Title: DGDG 18:1_18:2

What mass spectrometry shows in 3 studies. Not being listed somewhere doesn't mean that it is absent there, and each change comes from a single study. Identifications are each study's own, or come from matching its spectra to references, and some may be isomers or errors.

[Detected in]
  fruit (Fragaria x ananassa)	1 study
  latex (Hevea brasiliensis)	1 study
  latex (Hevea guianensis)	1 study
  latex (Hevea pauciflora)	1 study
  latex (Hevea spruceana)	1 study
  stool (Homo sapiens)	1 study
  leaf (Ocimum basilicum)	1 study